## Arvcf – Splicing regulator ARVCF, Mus musculus

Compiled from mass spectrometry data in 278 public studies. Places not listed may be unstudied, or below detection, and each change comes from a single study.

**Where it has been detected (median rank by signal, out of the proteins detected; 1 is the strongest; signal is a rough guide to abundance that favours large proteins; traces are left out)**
- lens fiber cells  #70 of 2300 (1 study)
- glomeruli  #780 of 9700 (1 study)
- thoracic aorta  #780 of 7900 (1 study)
- lens  #580 of 3100 (2 studies, 380 to 790)
- cortical astrocytes  #750 of 3900 (2 studies, 710 to 800)
- dorsal root ganglion  #1200 of 7900 (3 studies, 1200 to 3900)
- embryo head  #1200 of 7400 (1 study)
- thalamus  #1700 of 8800 (1 study)
- cortical thymic epithelial cells  #990 of 2900 (1 study)
- neocortex  #1400 of 5100 (1 study)
- embryonic cerebral cortex  #1600 of 6200 (2 studies, 1200 to 2000)
- retina  #1400 of 4500 (12 studies, middle half 1200 to 2100)
- neural stem cells  #1600 of 6200 (2 studies, 1200 to 2100)
- dentate gyrus  #1300 of 3800 (2 studies, 1000 to 1600)
- blastocyst  #1400 of 4400 (3 studies, 970 to 2200)
- astrocytes  #1800 of 6800 (2 studies, 360 to 3200)
- podocytes  #1600 of 5500 (2 studies, 1100 to 2200)
- mini-oocytes  #1700 of 6000 (1 study)
- neural retina  #1800 of 6200 (2 studies, 1500 to 2000)
- heart left ventricle  #1600 of 5100 (1 study)
- MIN6 cells  #2100 of 8300 (1 study)
- CGR8 cells  #1800 of 6000 (1 study)
- forebrain  #2000 of 7600 (1 study)
- glomerulus  #1600 of 4200 (5 studies, 1400 to 2500)
- cortical neurons (Mus musculus with West Nile virus)  #1800 of 4800 (1 study)
- hippocampal neurons  #2200 of 7300 (2 studies, 1500 to 2900)
- prefrontal cortex  #2000 of 5600 (4 studies, 1800 to 3100)
- cardiomyocytes  #2000 of 5800 (2 studies, 1700 to 2300)
- nucleus pulposus  #1800 of 4300 (1 study)
- spermatogonia  #2400 of 7300 (1 study)
- GT1-7 cells  #1800 of 4200 (1 study)
- cortical cultures  #1500 of 2700 (2 studies, 750 to 2200)
- olfactory bulb  #2100 of 5200 (2 studies, 1700 to 2400)
- spermatocytes  #2500 of 7000 (1 study)
- embryonic stem cells  #2300 of 5700 (15 studies, middle half 2000 to 2700)
- mIMCD3 cells  #2200 of 5400 (1 study)
- cerebral cortex  #2500 of 6600 (7 studies, 1100 to 4500)
- mesangial cells  #1800 of 3500 (1 study)
- NSC-34 cells  #2400 of 6300 (1 study)
- cortico-hippocampal neurons  #1900 of 3800 (1 study)
- hepatocytes  #2200 of 4900 (2 studies, 110 to 4300)
- striatum  #2500 of 6500 (5 studies, 2100 to 4400)
- testis  #3000 of 8900 (2 studies, 2400 to 3500)
- sciatic nerve  #2600 of 6400 (5 studies, 830 to 3400)
- retinal progenitor cells  #2300 of 4700 (1 study)
- cultured hippocampal neurons  #2200 of 4400 (1 study)
- kidney glomerulus  #3200 of 8800 (1 study)
- brain  #2600 of 5800 (31 studies, middle half 2300 to 3200)
- cortical neurons  #2700 of 5800 (6 studies, 2000 to 3900)
- soleus muscle  #2500 of 5000 (2 studies, 1500 to 3600)
- pancreatic islets  #3300 of 8500 (2 studies, 2100 to 4600)
- hippocampus  #2700 of 5500 (19 studies, middle half 2200 to 3100)
- muscle  #2200 of 3500 (1 study)
- mixed forebrain culture  #2100 of 3300 (1 study)
- kidney tubules  #2900 of 6100 (2 studies, 2700 to 3100)
- KP-1 cells  #2200 of 3600 (1 study)
- circle of Willis  #2400 of 4000 (1 study)
- cortical cultures (Mus musculus with Human alphaherpesvirus 1)  #2400 of 4100 (1 study)
- primary neurons  #3700 of 9200 (1 study)
- liver  #2900 of 5700 (49 studies, middle half 2200 to 3600)
- sperm  #2700 of 4700 (2 studies, 1900 to 3500)
- cerebellum  #3200 of 6600 (5 studies, 3000 to 4700)
- microglia  #3200 of 6300 (1 study)
- pancreas  #3500 of 7400 (2 studies, 2900 to 4200)
- head  #3100 of 5800 (1 study)
- lung fibroblasts  #3500 of 7100 (1 study)
- diaphragm  #3200 of 6100 (1 study)
- liver endothelial cells  #2700 of 4100 (1 study)
- heart  #2800 of 4500 (11 studies, middle half 2000 to 3100)
- full-grown oocytes  #2800 of 4200 (1 study)
- pluripotent stem cells  #3600 of 7000 (1 study)
- spleen  #3500 of 6600 (9 studies, middle half 2300 to 3800)
- kidney  #3300 of 5900 (17 studies, middle half 2500 to 3500)
- hypothalamus  #3700 of 7100 (3 studies, 3000 to 3800)
- left ventricle  #3200 of 5100 (2 studies, 3100 to 3300)
- liver-recruited macrophages  #3100 of 4600 (1 study)
- skin fibroblasts  #3400 of 5400 (1 study)
- somites  #4100 of 7500 (1 study)
- paw skin  #4000 of 6900 (2 studies)
- gastruloids  #3400 of 5000 (1 study)
- lung  #4000 of 7000 (9 studies, middle half 3400 to 4500)
- MEF cells  #3500 of 5100 (1 study)
- embryonic fibroblasts  #4300 of 7700 (1 study)
- colon  #3600 of 5300 (2 studies, 2200 to 5100)
- anterior presomitic mesoderm  #4400 of 7500 (1 study)
- Neuro-2a cells  #4300 of 7200 (2 studies, 3500 to 5100)
- C2C12 cells  #4300 of 7200 (1 study)
- liver sinusoidal endothelial cells  #4200 of 6500 (1 study)
- posterior presomitic mesoderm  #4500 of 7400 (1 study)
- cardiac outflow tract  #4100 of 6200 (1 study)
- LM3 cells  #4000 of 5800 (1 study)
- thymus  #4900 of 8000 (1 study)
- skeletal muscle  #4900 of 7500 (2 studies, 4000 to 5700)

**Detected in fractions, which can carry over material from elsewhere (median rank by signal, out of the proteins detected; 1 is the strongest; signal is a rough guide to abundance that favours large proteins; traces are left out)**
- small intestinal epithelial cells, cytosol  #170 of 4900 (1 study)
- lens, membranes  #45 of 330 (1 study)
- lens, cytoskeleton  #45 of 200 (1 study)
- hippocampus, synaptic membranes  #300 of 2900 (1 study)
- cerebellum, synaptic membranes  #330 of 3000 (1 study)
- TKE2 cells, extracellular vesicles  #240 of 1200 (1 study)
- cerebral cortex, synaptoneurosomes  #800 of 8600 (1 study)
- brain, membranes  #630 of 4300 (2 studies, 560 to 690)
- prefrontal cortex, synaptic membranes  #600 of 3100 (1 study)
- striatum, synaptic membranes  #720 of 3000 (1 study)
- early differentiated embryonic stem cells, chromatin  #940 of 4200 (1 study)
- frontal cortex, synaptosomes  #820 of 3000 (1 study)
- mesothelial cells, cytosol  #1000 of 4200 (1 study)
- epiblast stem cells, chromatin  #1100 of 4000 (1 study)
- hippocampus, synaptosomes  #1400 of 5000 (3 studies, 1300 to 2300)
- heart, membranes  #1400 of 4900 (1 study)
- cerebral cortex, synaptosomes  #1400 of 4800 (1 study)
- small intestinal epithelial cells, membranes  #1800 of 6400 (1 study)
- gonadal white adipocytes, culture medium  #1900 of 6900 (1 study)

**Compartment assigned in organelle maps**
- plasma membrane  cortical neurons, liver, E14TG2a cells

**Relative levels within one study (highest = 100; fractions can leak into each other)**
- podocytes 100, mesangial cells 35
- blastocyst 100, morula 42, late 1-cell embryo 31, 8-cell embryo 29, down to 4-cell embryo 23
- spleen 100, brain 88, kidney 63, liver 56, down to stomach 27
- sciatic nerve 100, dorsal root ganglion 55, paw skin 51, dorsal spinal cord 35
- fractions of neural stem cells: nucleus 100, whole 39, cytosol 17
- fractions of 4T1 cells: small extracellular vesicles 100, large extracellular vesicles 22, blebbisomes 20, motile vesicles 14, down to 2800 g pellet 7

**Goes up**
- blastocyst vs full-grown oocyte — blastocysts from C57BL/6J female x PWK/PhJ male mice, cultured in vitro from 8-cell embryos vs full-grown oocytes of C57BL/6J female mice — 24-fold (n=2)
- lysolecithin lesion at 14 dpi vs no injection — corpus callosum of mice — 1.5-fold (n=5)
- 2i + LIF medium vs serum + LIF medium — 46C mouse embryonic stem cells — 2-fold (n=2)
- wild-type LSD1 rescue vs Lsd1 knockout — mouse CCE embryonic stem cells — 1.6-fold (n=4)
- Bud23 knockout (Mck-Cre) vs Cre-negative littermate control — hearts of 26-day-old Bud23 fl/fl mice — quantified only in Bud23 knockout (n=3)
- cardiomyocyte Rhot1/2 knockout vs control, at 4 weeks of age — left ventricular heart tissue of mice with cardiomyocyte-selective Rhot1/2 deletion or controls — 1.4-fold (n=6)
- Lrrc58 siRNA B vs scramble siRNA — primary hepatocytes isolated from mouse liver, cultured — 1.5-fold (n=5)
- type 2 diabetes (DMSO vehicle) vs healthy control — hippocampus of adult mice — 1.6-fold (n=4)
- advanced NASH (fibrotic) vs normal — liver of mice — 1.8-fold (n=8)
- 4F mini-oocytes (day 21) vs in vivo fully grown oocytes — oocyte-like cells (mini-oocytes) induced in culture from mouse embryonic stem cells vs fully grown oocytes collected from ovaries of mice — 4-fold (n=3)
- 8F mini-oocytes (day 21) vs in vivo fully grown oocytes — oocyte-like cells (mini-oocytes) induced in culture from mouse embryonic stem cells vs fully grown oocytes collected from ovaries of mice — 2.8-fold (n=3)
- AdipoR1 knockout vs wild type — neural retina of mice — 1.5-fold (n=6)
- rd10 retinal degeneration vs wild type — retinas of young adult C57BL/6J mice raised in the dark until P28 then in cyclic light — quantified only in rd10 (n=6)
- old vs young — back skin of mice — 1.4-fold (n=4)

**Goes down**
- Zbed6 knockout vs wild type — C2C12 mouse myoblast cells — 1.8-fold
- wild-type C. rodentium-attached cells (6 dpi) vs uninfected — EpCAM+ colonic epithelial cells sorted from distal colon of C57BL/6 mice — 1.5-fold (n=3)
- CRM12 C. rodentium-attached cells (6 dpi) vs uninfected — EpCAM+ colonic epithelial cells sorted from distal colon of C57BL/6 mice — 1.4-fold (n=3)
- 48 h of epiblast-like cell induction vs untreated — mouse embryonic stem cells (E14TG2a) differentiated towards epiblast-like cells — 1.7-fold (n=4)
- 72 h of epiblast-like cell induction vs untreated — mouse embryonic stem cells (E14TG2a) differentiated towards epiblast-like cells — 1.7-fold (n=4)
- serum/LIF steady state vs 2iL ground state — mouse E14Tg2a embryonic stem cells — 3.7-fold (n=3)
- 2iL to serum/LIF for 3 days vs 2iL — mouse E14Tg2a embryonic stem cells — 2.1-fold (n=3)
- 2iL to serum/LIF for 7 days vs 2iL — mouse E14Tg2a embryonic stem cells — 1.8-fold (n=3)
- CHIR99021 only (PD0325901 withdrawn) for 1 day vs 2iL — mouse E14Tg2a embryonic stem cells — 1.7-fold (n=3)
- CHIR99021 only (PD0325901 withdrawn) for 3 days vs 2iL — mouse E14Tg2a embryonic stem cells — 1.6-fold (n=3)
- Lsd1 knockout vs wild type — mouse CCE embryonic stem cells — 1.5-fold (n=4)
- epiblast-like cells (48 h differentiation) vs naive embryonic stem cells, both wild type — epiblast-like cells differentiated for 48 h from mouse J1 embryonic stem cells vs naive mouse J1 embryonic stem cells cultured in 2i/LIF — 1.6-fold (n=3)
- 48 h vs 0 h — mouse embryonic stem cell-derived gastruloids — 1.9-fold (n=3)
- 72 h vs 0 h — mouse embryonic stem cell-derived gastruloids — 1.9-fold (n=3)
- hepatocyte Tsc1 knockout with RagA GTP vs wild type — livers of adult female mice after 24 h fasting — 1.4-fold (n=4)
- osmotic stress (sucrose 450 mosm/L, 24 h) vs control medium, both mock transfected — mouse embryonic fibroblast (MEF) cells — 1.7-fold (n=5)
- osmotic stress (sucrose 450 mosm/L, 24 h) vs control medium, both Bpgm knockdown — mouse embryonic fibroblast (MEF) cells — 1.5-fold (n=5)
- 24 h 2D culture of primary hepatocytes vs whole liver — primary hepatocytes isolated from liver of adult male C57BL/6NTac mice and 2D-cultured vs liver of adult male C57BL/6NTac mice — quantified only in Liver (n=8)
- imiquimod with vehicle gel vs vehicle gel only — back skin of adult mice — 2.1-fold (n=6)
- zygotene vs leptotene spermatocytes — sorted male germ cells from mouse testis — 2-fold (n=3)
- early pachytene vs zygotene spermatocytes — sorted male germ cells from mouse testis — 2.5-fold (n=3)

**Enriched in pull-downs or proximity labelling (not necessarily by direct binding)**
- PSD95 intrabody-TurboID vs control TurboID, AppNL-G-F mice, 1 month — biotinylated proteins captured from hippocampal CA1 pyramidal neurons of mice — 2.3-fold (n=4)
- PSD95-TurboID in stratum oriens vs control TurboID — biotinylated proteins captured from hippocampal CA1 of mice — 2.5-fold (n=4)
- PSD95-TurboID in stratum radiatum vs control TurboID — biotinylated proteins captured from hippocampal CA1 of mice — 4.5-fold (n=4)
- BMAL1 pull-down vs IgG control, ZT7 — chromatin immunoprecipitates from formaldehyde-crosslinked liver of C57BL/6N mice — quantified only in BMAL1 ZT7 (n=4)
- Anxa1-Cre APEX2 pull-down vs Cre-negative control, Lrrk2 G2019S vehicle — streptavidin pull-downs of APEX2-biotinylated proteins from the striatum of adult mice with Anxa1-Cre-targeted dopamine axons — 13-fold (n=3)
- Anxa1-Cre APEX2 pull-down vs Cre-negative control, Lrrk2 G2019S vehicle — streptavidin pull-downs of APEX2-biotinylated proteins from the substantia nigra pars compacta of adult mice with Anxa1-Cre-targeted dopamine neurons — quantified only in G2019S vehicle (n=3)

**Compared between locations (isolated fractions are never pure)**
- MoVes vs small EVs — extracellular vesicles from mouse 4T1 breast cancer cells — 6-fold lower (n=3)
- MoVes vs large EVs — extracellular vesicles from mouse 4T1 breast cancer cells — 1.7-fold lower (n=3)
- dorsal spinal cord vs dorsal root ganglia — Mus musculus — 1.5-fold lower (n=6)
- kidney vs liver, ZT7 — Mus musculus nuclear extract — 1.6-fold higher (n=3)
- kidney vs liver, ZT10 — Mus musculus nuclear extract — 1.6-fold higher (n=3)
- liver vs brain — Mus musculus — 1.5-fold lower (n=2)
- lung vs liver, ZT7 — Mus musculus nuclear extract — 1.6-fold lower (n=3)
- mesangial cells vs endothelial cells — Mus musculus — quantified only in mesangial (n=5)
- nucleus vs whole cell input — mouse neural stem cells — 2.4-fold higher (n=4)
- nucleus vs cytosol — mouse neural stem cells — 5.3-fold higher (n=4)
- podocytes vs endothelial cells — Mus musculus — quantified only in podocyte (n=5)

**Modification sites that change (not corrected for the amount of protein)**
- S205 phosphorylation (P98203): 72 h of epiblast-like cell induction vs untreated — mouse embryonic stem cells (E14TG2a) differentiated towards epiblast-like cells — 2.3-fold lower (n=4)
- S205 phosphorylation (P98203): etoposide (0.5 µM, 4 h) vs untreated — mouse embryonic stem cells grown in SILAC medium — 2.4-fold higher (n=2)
- S205 phosphorylation (P98203): 32 °C vs 37 °C, both in 350 mOsm/l medium — quiescent primary lung fibroblasts from mice, grown to confluence in culture — 1.3-fold lower (n=2)
- S269 phosphorylation (P98203): 72 h of epiblast-like cell induction vs untreated — mouse embryonic stem cells (E14TG2a) differentiated towards epiblast-like cells — 2.1-fold lower (n=4)
- S337 phosphorylation (P98203): Fgfr2 lacking exon 18 overexpression vs GFP — mouse NMuMG mammary epithelial cells stably expressing the indicated construct — 1.7-fold lower (n=4)
- S337 phosphorylation (P98203): Fgfr2 lacking exon 18 vs full-length Fgfr2 — mouse NMuMG mammary epithelial cells stably expressing the indicated construct — 2.1-fold lower (n=4)
- S337 phosphorylation (P98203): Fgfr2 lacking exon 18 fused to Bicc1 vs full-length Fgfr2 fused to Bicc1 — mouse NMuMG mammary epithelial cells stably expressing the indicated construct — 2.6-fold lower (n=3)
- S345 phosphorylation (P98203): 72 h of epiblast-like cell induction vs untreated — mouse embryonic stem cells (E14TG2a) differentiated towards epiblast-like cells — 2.3-fold lower (n=4)
- S345 phosphorylation (P98203): Fgfr2 lacking exon 18 vs full-length Fgfr2 — mouse NMuMG mammary epithelial cells stably expressing the indicated construct — 1.7-fold lower (n=4)
- S914 phosphorylation (P98203): 5 min of epiblast-like cell induction vs untreated — mouse embryonic stem cells (E14TG2a) differentiated towards epiblast-like cells — 15-fold higher (n=4)
- S914 phosphorylation (P98203): 30 min of epiblast-like cell induction vs untreated — mouse embryonic stem cells (E14TG2a) differentiated towards epiblast-like cells — 22-fold higher (n=4)
- S914 phosphorylation (P98203): 1 h of epiblast-like cell induction vs untreated — mouse embryonic stem cells (E14TG2a) differentiated towards epiblast-like cells — 21-fold higher (n=4)
- S914 phosphorylation (P98203): 4OHT induction of cRAF-ErT2 (2 h) vs non-induced, both with DMSO — Erk1-knockout, Erk2-null mouse embryonic stem cells expressing analogue-sensitive Erk2 Q103A and inducible cRAF-ErT2 — 4-fold higher (n=3)
- S914 phosphorylation (P98203): 1-NM-PP1 vs DMSO pretreatment, both with 4OHT induction — Erk1-knockout, Erk2-null mouse embryonic stem cells expressing analogue-sensitive Erk2 Q103A and inducible cRAF-ErT2 — 3.8-fold lower (n=3)
- T643 phosphorylation (P98203): 72 h of epiblast-like cell induction vs untreated — mouse embryonic stem cells (E14TG2a) differentiated towards epiblast-like cells — 2.5-fold lower (n=4)